Title: RpL28, Large ribosomal subunit protein eL28, Drosophila melanogaster

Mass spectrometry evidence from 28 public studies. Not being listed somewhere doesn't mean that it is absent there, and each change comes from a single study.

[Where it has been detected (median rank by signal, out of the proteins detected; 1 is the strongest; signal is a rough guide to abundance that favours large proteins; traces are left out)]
* testis | rank 78 of 5700 (1 study)
* prepupa | rank 140 of 6900 (1 study)
* S2 cells (Drosophila melanogaster with Cricket paralysis virus) | rank 110 of 1400 (1 study)
* S2R+ cells | rank 210 of 4200 (1 study)
* male accessory gland | rank 130 of 1500 (1 study)
* larva | rank 270 of 5100 (2 studies, 200 to 340)
* S2 cells | rank 140 of 1400 (1 study)
* head | rank 320 of 4600 (4 studies, 61 to 650)
* flight muscle | rank 320 of 2200 (1 study)
* whole body | rank 380 of 3100 (3 studies, 320 to 410)
* midgut | rank 400 of 1900 (2 studies, 260 to 530)
* trachea | rank 320 of 700 (1 study)
* female reproductive tract | rank 530 of 1700 (1 study)
* embryo | rank 640 of 1600 (1 study)
* preblastoderm embryo extract | rank 920 of 2500 (1 study)

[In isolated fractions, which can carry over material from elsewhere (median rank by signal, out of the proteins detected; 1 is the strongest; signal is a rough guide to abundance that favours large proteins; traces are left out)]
* embryo, nucleus | rank 33 of 3600 (1 study)
* L2-4 cells, membranes | rank 35 of 3900 (1 study)
* L2-4 cells, final pellet | rank 34 of 3300 (1 study)
* L2-4 cells, cytoplasm | rank 38 of 3300 (1 study)
* L2-4 cells, soluble nuclear extract | rank 42 of 3800 (1 study)
* Kc167 cells, nucleus | rank 72 of 3600 (1 study)
* S2 cells, lipid droplets | rank 97 of 4100 (1 study)
* L2-4 cells, chromatin | rank 90 of 3400 (1 study)
* embryo, nuclear matrix | rank 160 of 1300 (1 study)
* brain, mitochondria | rank 270 of 2000 (1 study)

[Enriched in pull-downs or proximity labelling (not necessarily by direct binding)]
* anti-GFP pull-downs from 0-2 h Drosophila melanogaster embryos expressing cytoplasmic GFP; GFP-Aub pull-down in oskar mutant embryos vs GFP alone: 3.3-fold (n=4)
* NeutrAvidin pull-downs of biotinylated proteins from fat body of Drosophila melanogaster larvae 6 h after wing imaginal disc ablation; Golgi Mgat2-TurboID vs cytosolic V5-TurboID labeling: 3.5-fold (n=3)
* NeutrAvidin pull-downs of biotinylated proteins from fat body of Drosophila melanogaster larvae 6 h after wing imaginal disc ablation; ER BirA*G3-ER vs cytosolic V5-TurboID labeling: 4.1-fold (n=3)
* NeutrAvidin pull-downs of biotinylated proteins from fat body of Drosophila melanogaster larvae 0 h after wing imaginal disc ablation; Golgi Mgat2-TurboID vs cytosolic V5-TurboID labeling: 4.5-fold (n=3)
* NeutrAvidin pull-downs of biotinylated proteins from fat body of Drosophila melanogaster larvae 0 h after wing imaginal disc ablation; ER BirA*G3-ER vs cytosolic V5-TurboID labeling: 5.3-fold (n=3)
* anti-GFP pull-downs from ovaries of transgenic Drosophila melanogaster flies; Hrp48-GFP pull-down vs GFP alone: 44-fold (n=3)
* anti-GFP pull-downs from ovaries of transgenic Drosophila melanogaster flies; Vasa-GFP pull-down vs GFP alone: 140-fold (n=3)

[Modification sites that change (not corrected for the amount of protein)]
* K62 SUMOylation (diGly remnant on lysine) (Q9VZS5): ovaries of adult Drosophila melanogaster, Ni-affinity purified and K-GG enriched; 6xHis-SUMO-TR pull-down vs wild-type control pull-down: quantified only in His-SUMO (n=3)